== Protein content of human blood plasma from older adults in an osteoporosis and sarcopenia cohort (rows 1–257 of 514) ==

Plasma was collected from older, independently ambulatory adults in a hospital-based prospective cohort of people with osteoporosis. They were followed for at least two years and assessed for sarcopenia, the age-related loss of muscle mass, strength and physical performance. Undepleted plasma was digested and measured by data-independent acquisition mass spectrometry, and all participants are pooled here regardless of sarcopenia status.

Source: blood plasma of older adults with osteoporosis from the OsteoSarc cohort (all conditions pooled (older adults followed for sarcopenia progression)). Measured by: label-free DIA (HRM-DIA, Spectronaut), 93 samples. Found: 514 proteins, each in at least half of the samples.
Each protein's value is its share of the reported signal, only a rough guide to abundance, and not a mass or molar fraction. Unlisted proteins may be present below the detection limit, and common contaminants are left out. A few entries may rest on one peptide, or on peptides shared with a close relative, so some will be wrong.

* Albumin (ALB)  550000 ppm
* Immunoglobulin heavy constant gamma 1 (IGHG1)  64000 ppm
* Apolipoprotein A-I (APOA1)  50000 ppm
* Serotransferrin (TF)  43000 ppm
* Immunoglobulin kappa constant (IGKC)  36000 ppm
* Immunoglobulin heavy constant gamma 2 (IGHG2)  24000 ppm
* Alpha-1-antitrypsin (SERPINA1)  21000 ppm
* Haptoglobin (HP)  20000 ppm
* Alpha-2-macroglobulin (A2M)  17000 ppm
* Complement C3 (C3)  16000 ppm
* Fibrinogen alpha chain (FGA)  12000 ppm
* Immunoglobulin lambda constant 2 (IGLC2)  10000 ppm
* Immunoglobulin heavy constant alpha 2 (A2m marker) (IGHA2)  9500 ppm
* Hemopexin (HPX)  8400 ppm
* Fibrinogen beta chain (FGB)  8100 ppm
* Fibrinogen gamma chain (FGG)  7700 ppm
* Complement C4-B (C4B)  6100 ppm
* Immunoglobulin heavy constant mu (IGHM)  5400 ppm
* Immunoglobulin heavy constant alpha 1 (IGHA1)  4800 ppm
* Apolipoprotein B-100 (APOB)  4800 ppm
* Hemoglobin subunit beta (HBB)  4300 ppm
* Alpha-2-HS-glycoprotein (AHSG)  4100 ppm
* Ceruloplasmin (CP)  3600 ppm
* Inter-alpha-trypsin inhibitor heavy chain H2 (ITIH2)  3300 ppm
* Immunoglobulin lambda-like polypeptide 5 (IGLL5)  3000 ppm
* Alpha-1B-glycoprotein (A1BG)  2900 ppm
* Vitamin D-binding protein (GC)  2800 ppm
* Immunoglobulin heavy constant gamma 3 (IGHG3)  2600 ppm
* Hemoglobin subunit alpha (HBA1)  2400 ppm
* Apolipoprotein A-II (APOA2)  2300 ppm
* Vitronectin (VTN)  2300 ppm
* Antithrombin-III (SERPINC1)  2200 ppm
* Kininogen-1 (KNG1)  2200 ppm
* Transthyretin (TTR)  2000 ppm
* Plasminogen (PLG)  1800 ppm
* Complement factor H (CFH)  1700 ppm
* Inter-alpha-trypsin inhibitor heavy chain H4 (ITIH4)  1700 ppm
* Alpha-1-antichymotrypsin (SERPINA3)  1500 ppm
* Protein AMBP (AMBP)  1500 ppm
* Apolipoprotein A-IV (APOA4)  1400 ppm
* Prothrombin (F2)  1400 ppm
* Alpha-1-acid glycoprotein 1 (ORM1)  1300 ppm
* Complement C2 (B4E1Z4)  1200 ppm
* Plasma protease C1 inhibitor (SERPING1)  1200 ppm
* Fibronectin (FN1)  1200 ppm
* C4b-binding protein alpha chain (C4BPA)  1200 ppm
* Immunoglobulin heavy constant gamma 4 (IGHG4)  1100 ppm
* Inter-alpha-trypsin inhibitor heavy chain H1 (ITIH1)  1100 ppm
* Clusterin (CLU)  1100 ppm
* Beta-2-glycoprotein 1 (APOH)  1100 ppm
* Apolipoprotein E (APOE)  1000 ppm
* Apolipoprotein C-III (APOC3)  1000 ppm
* Immunoglobulin lambda-like polypeptide 1 (IGLL1)  870 ppm
* Gelsolin (GSN)  760 ppm
* Immunoglobulin kappa variable 3D-11 (IGKV3D-11/IGKV3-11)  730 ppm
* Histidine-rich glycoprotein (HRG)  690 ppm
* Immunoglobulin kappa variable 3-20 (IGKV3-20)  650 ppm
* Immunoglobulin kappa variable 3-15 (IGKV3-15)  550 ppm
* Zinc-alpha-2-glycoprotein (AZGP1)  540 ppm
* Complement C5 (C5)  470 ppm
* Afamin (AFM)  460 ppm
* Serum paraoxonase/arylesterase 1 (PON1)  450 ppm
* iRT_Peptides_Fusion  430 ppm
* Alpha-2-antiplasmin (SERPINF2)  400 ppm
* Immunoglobulin heavy variable 3-72 (IGHV3-72)  360 ppm
* Plasma kallikrein (KLKB1)  350 ppm
* Heparin cofactor 2 (SERPIND1)  330 ppm
* N-acetylmuramoyl-L-alanine amidase (PGLYRP2)  310 ppm
* CD5 antigen-like (CD5L)  290 ppm
* Serum amyloid P-component (APCS)  280 ppm
* Immunoglobulin kappa variable 2-40 (IGKV2-40/IGKV2D-40)  270 ppm
* Complement component C9 (C9)  260 ppm
* Angiotensinogen (AGT)  260 ppm
* Complement component C7 (C7)  260 ppm
* Leucine-rich alpha-2-glycoprotein (LRG1)  260 ppm
* Immunoglobulin heavy variable 3-33 (IGHV3-33)  260 ppm
* Complement factor H-related protein 1 (CFHR1)  250 ppm
* Complement C1r subcomponent (C1R)  240 ppm
* Lumican (LUM)  240 ppm
* Immunoglobulin kappa variable 1-8 (IGKV1-8)  240 ppm
* Apolipoprotein C-II (APOC2)  230 ppm
* Complement component C6 (C6)  220 ppm
* Complement C1q subcomponent subunit B (C1QB)  220 ppm
* Apolipoprotein D (APOD)  200 ppm
* SAA2-SAA4 readthrough (SAA2-SAA4)  200 ppm
* Immunoglobulin heavy variable 1/OR15-1 (non-functional) (IGHV1OR15-1)  200 ppm
* Retinol-binding protein 4 (RBP4)  200 ppm
* Complement component C8 beta chain (C8B)  200 ppm
* Immunoglobulin heavy variable 3-74 (IGHV3-74)  190 ppm
* Complement C1s subcomponent (C1S)  190 ppm
* Apolipoprotein M (APOM)  190 ppm
* Immunoglobulin heavy variable 4-4 (IGHV4-4)  190 ppm
* Pigment epithelium-derived factor (SERPINF1)  180 ppm
* Haptoglobin-related protein (HPR)  180 ppm
* Alpha-1-acid glycoprotein 2 (ORM2)  170 ppm
* Immunoglobulin J chain (JCHAIN)  160 ppm
* Complement C1q subcomponent subunit C (C1QC)  150 ppm
* Vitamin K-dependent protein S (PROS1)  150 ppm
* Complement component C8 alpha chain (C8A)  150 ppm
* Immunoglobulin kappa variable 3D-20 (IGKV3D-20)  150 ppm
* Immunoglobulin kappa variable 2-29 (IGKV2-29)  130 ppm
* Platelet factor 4 (PF4)  130 ppm
* Complement factor I (CFI)  130 ppm
* Inter-alpha-trypsin inhibitor heavy chain H3 (ITIH3)  120 ppm
* Insulin-like growth factor-binding protein complex acid labile subunit (IGFALS)  110 ppm
* Immunoglobulin kappa variable 1D-33 (IGKV1D-33/IGKV1-33)  110 ppm
* Coagulation factor XII (F12)  110 ppm
* Complement C4-A (C4A)  96 ppm
* Immunoglobulin lambda variable 7-43 (IGLV7-43)  95 ppm
* Immunoglobulin heavy variable 5-10-1 (IGHV5-10-1)  87 ppm
* Coagulation factor XI (F11)  85 ppm
* Sodium-dependent noradrenaline transporter (SLC6A2)  83 ppm
* Immunoglobulin kappa variable 4-1 (IGKV4-1)  83 ppm
* Glutathione peroxidase 3 (GPX3)  83 ppm
* Immunoglobulin heavy variable 6-1 (IGHV6-1)  82 ppm
* Immunoglobulin heavy variable 3-49 (IGHV3-49)  80 ppm
* Thyroxine-binding globulin (SERPINA7)  79 ppm
* Complement component C8 gamma chain (C8G)  78 ppm
* Hemoglobin subunit delta (HBD)  77 ppm
* Immunoglobulin heavy variable 2-70D (IGHV2-70D)  76 ppm
* Apolipoprotein C-I (APOC1)  76 ppm
* Carboxypeptidase N subunit 2 (CPN2)  74 ppm
* Immunoglobulin kappa variable 2-30 (IGKV2-30)  69 ppm
* Apolipoprotein(a) (LPA)  63 ppm
* Sex hormone-binding globulin (SHBG)  62 ppm
* Kallistatin (SERPINA4)  60 ppm
* Immunoglobulin kappa variable 3D-15 (IGKV3D-15)  59 ppm
* Ficolin-3 (FCN3)  59 ppm
* Tetranectin (CLEC3B)  59 ppm
* Attractin (ATRN)  51 ppm
* C4b-binding protein beta chain (C4BPB)  51 ppm
* Extracellular matrix protein 1 (ECM1)  51 ppm
* Immunoglobulin heavy variable 3-7 (IGHV3-7)  49 ppm
* Phosphatidylcholine-sterol acyltransferase (LCAT)  48 ppm
* Phosphatidylinositol-glycan-specific phospholipase D (GPLD1)  47 ppm
* Immunoglobulin heavy variable 1-2 (IGHV1-2)  47 ppm
* Immunoglobulin heavy variable 1-18 (IGHV1-18)  46 ppm
* Fetuin-B (FETUB)  46 ppm
* Immunoglobulin lambda variable 1-47 (IGLV1-47)  44 ppm
* Corticosteroid-binding globulin (SERPINA6)  43 ppm
* Pregnancy zone protein (PZP)  40 ppm
* Immunoglobulin kappa variable 1-39 (IGKV1-39/IGKV1D-39)  40 ppm
* Immunoglobulin lambda variable 3-10 (IGLV3-10)  39 ppm
* Carboxypeptidase N catalytic chain (CPN1)  38 ppm
* Immunoglobulin heavy variable 3-23 (IGHV3-23)  37 ppm
* Factor VII-activating protease (HABP2)  37 ppm
* Coagulation factor XIII B chain (F13B)  32 ppm
* Immunoglobulin lambda variable 2-8 (IGLV2-8)  31 ppm
* Biotinidase (BTD)  31 ppm
* Fibulin-1 (FBLN1)  31 ppm
* Galectin-3-binding protein (LGALS3BP)  30 ppm
* Immunoglobulin lambda variable 3-19 (IGLV3-19)  28 ppm
* Immunoglobulin lambda variable 8-61 (IGLV8-61)  28 ppm
* Apolipoprotein L1 (APOL1)  28 ppm
* Hepatocyte growth factor activator serine protease (HGFAC)  27 ppm
* Immunoglobulin heavy variable 3-64 (IGHV3-64)  27 ppm
* Immunoglobulin heavy variable 3-43D (IGHV3-43D)  26 ppm
* Coagulation factor X (F10)  25 ppm
* Probable non-functional immunoglobulin kappa variable 2D-24 (IGKV2D-24/IGKV2-24)  25 ppm
* Immunoglobulin heavy variable 1-69 (IGHV1-69)  25 ppm
* Immunoglobulin heavy variable 4-61 (IGHV4-61/IGHV4-39/IGHV4-59/…)  25 ppm
* Immunoglobulin kappa variable 1-5 (IGKV1-5)  25 ppm
* Protein Z-dependent protease inhibitor (SERPINA10)  24 ppm
* Selenoprotein P (SELENOP)  23 ppm
* Coagulation factor XIII A chain (F13A1)  21 ppm
* Mannan-binding lectin serine protease 1 (MASP1)  21 ppm
* Plasma serine protease inhibitor (SERPINA5)  20 ppm
* Immunoglobulin lambda variable 2-18 (IGLV2-18)  20 ppm
* Coagulation factor V (F5)  20 ppm
* Ig-like domain-containing protein (A0A0G2JRQ6)  19 ppm
* Probable non-functional immunoglobulin heavy variable 3-35 (IGHV3-35)  18 ppm
* Beta-2-microglobulin (B2M)  18 ppm
* Immunoglobulin lambda constant 6 (IGLC6)  17 ppm
* Cholinesterase (BCHE)  16 ppm
* Immunoglobulin heavy variable 3-64D (IGHV3-64D)  16 ppm
* Beta-Ala-His dipeptidase (CNDP1)  15 ppm
* Proteoglycan 4 (PRG4)  15 ppm
* Lipopolysaccharide-binding protein (LBP)  15 ppm
* Transforming growth factor-beta-induced protein ig-h3 (TGFBI)  15 ppm
* Properdin (CFP)  14 ppm
* Immunoglobulin heavy variable 1-46 (IGHV1-46)  14 ppm
* Annexin A6 (ANXA6)  14 ppm
* Complement C1q subcomponent subunit A (C1QA)  13 ppm
* Phospholipid transfer protein (PLTP)  13 ppm
* Zinc finger protein 3 (ZNF3)  13 ppm
* Monocyte differentiation antigen CD14 (CD14)  13 ppm
* Carboxypeptidase B2 (CPB2)  13 ppm
* Coagulation factor IX (F9)  13 ppm
* Immunoglobulin heavy variable 3-15 (IGHV3-15)  12 ppm
* SH3 and cysteine-rich domain-containing protein (STAC)  12 ppm
* Immunoglobulin heavy variable 3-13 (IGHV3-13)  12 ppm
* Immunoglobulin heavy variable 3/OR16-12 (non-functional) (IGHV3OR16-12)  12 ppm
* Immunoglobulin kappa variable 1-17 (IGKV1-17)  12 ppm
* Immunoglobulin heavy variable 3/OR16-10 (non-functional) (IGHV3OR16-10)  12 ppm
* Immunoglobulin lambda constant 7 (IGLC7)  12 ppm
* Immunoglobulin heavy variable 1-24 (IGHV1-24)  12 ppm
* Titin (TTN)  12 ppm
* Complement factor D (CFD)  11 ppm
* Probable non-functional immunoglobulin heavy variable 3-38 (IGHV3-38)  11 ppm
* Immunoglobulin lambda variable 3-9 (IGLV3-9)  11 ppm
* Immunoglobulin lambda variable 1-40 (IGLV1-40)  11 ppm
* Complement C2 (C2)  11 ppm
* IgGFc-binding protein (FCGBP)  11 ppm
* Ephrin-A5 (EFNA5)  11 ppm
* von Willebrand factor (VWF)  11 ppm
* Immunoglobulin kappa variable 1D-13 (IGKV1D-13/IGKV1-13)  10 ppm
* Immunoglobulin heavy variable 2-26 (IGHV2-26)  10 ppm
* MacroH2A.2 histone (MACROH2A2)  10 ppm
* Actin, cytoplasmic 1 (ACTB/ACTG1)  10 ppm
* Immunoglobulin heavy variable 4-28 (IGHV4-28)  9.9 ppm
* Probable non-functional immunoglobulinn kappa variable 1-37 (IGKV1-37/IGKV1D-37)  9.3 ppm
* Calcium-independent phospholipase A2-gamma (PNPLA8)  9.1 ppm
* Immunoglobulin lambda variable 1-36 (IGLV1-36)  9 ppm
* Immunoglobulin heavy variable 1-3 (IGHV1-3)  8.7 ppm
* Vitamin K-dependent protein Z (PROZ)  8.6 ppm
* Insulin-like growth factor-binding protein 3 (IGFBP3)  8.3 ppm
* Immunoglobulin lambda variable 2-11 (IGLV2-11)  8.2 ppm
* Sulfhydryl oxidase 1 (QSOX1)  8.1 ppm
* EGF-containing fibulin-like extracellular matrix protein 1 (EFEMP1)  7.8 ppm
* Immunoglobulin lambda variable 1-51 (IGLV1-51)  7.7 ppm
* RB-associated KRAB zinc finger protein (RBAK)  7.6 ppm
* Low affinity immunoglobulin gamma Fc region receptor III-A (FCGR3A)  7.6 ppm
* Immunoglobulin kappa variable 6-21 (IGKV6-21)  7.4 ppm
* Prostaglandin-H2 D-isomerase (PTGDS)  7.2 ppm
* Complement factor H-related protein 2 (CFHR2)  7 ppm
* Complement C1r subcomponent-like protein (C1RL)  6.9 ppm
* Immunoglobulin heavy variable 1-8 (IGHV1-8)  6.8 ppm
* Tyrosine-protein kinase Lck (LCK)  6.5 ppm
* Replication factor C subunit 1 (RFC1)  6.5 ppm
* Platelet basic protein (PPBP)  6.3 ppm
* Immunoglobulin kappa variable 1-16 (IGKV1-16)  6.3 ppm
* Immunoglobulin heavy variable 5-51 (IGHV5-51)  6.1 ppm
* Hepatocyte growth factor-like protein (MST1)  6.1 ppm
* Carbonic anhydrase 1 (CA1)  5.8 ppm
* Peptidase inhibitor 16 (PI16)  5.7 ppm
* Mannose-binding protein C (MBL2)  5.6 ppm
* Carbohydrate-responsive element-binding protein (MLXIPL)  5.5 ppm
* Immunoglobulin heavy variable 3-11 (IGHV3-11)  5.3 ppm
* Hemoglobin subunit gamma-2 (HBG2)  5.3 ppm
* Immunoglobulin heavy variable 3-43 (IGHV3-43)  5.3 ppm
* Immunoglobulin kappa variable 6D-21 (IGKV6D-21)  5.3 ppm
* Vasorin (VASN)  5 ppm
* Interleukin-1 receptor accessory protein (IL1RAP)  4.9 ppm
* Lysozyme C (LYZ)  4.9 ppm
* Peptidyl-prolyl cis-trans isomerase D (PPID)  4.7 ppm
* Immunoglobulin heavy variable 3-73 (IGHV3-73)  4.7 ppm
* Immunoglobulin heavy variable 2-5 (IGHV2-5)  4.7 ppm
* CD44 antigen (CD44)  4.7 ppm
* Vitamin K-dependent protein C (PROC)  4.6 ppm
* Immunoglobulin heavy variable 7-4-1 (IGHV7-4-1)  4.6 ppm
* Mannan-binding lectin serine protease 2 (MASP2)  4.5 ppm
* Cartilage oligomeric matrix protein (COMP)  4.5 ppm
* Myozenin-3 (MYOZ3)  4.5 ppm
* Immunoglobulin heavy variable 3-20 (IGHV3-20)  4.3 ppm
* Adipocyte plasma membrane-associated protein (APMAP)  4.3 ppm
* Peroxiredoxin-2 (PRDX2)  4.1 ppm
* Zinc finger protein basonuclin-2 (BNC2)  4 ppm

Because the plasma was not depleted, albumin dominates, followed by immunoglobulins, apolipoprotein A-I, transferrin, haptoglobin, alpha-2-macroglobulin, complement C3 and fibrinogen chains. Hemoglobin alpha and beta chains rank fairly high, which points to some red cell lysis or blood-cell carryover during sample handling. Low-abundance signalling and tissue-leakage proteins sit far below this tier and are less reliably quantified. Values are each protein's share of the total measured signal, not absolute concentrations.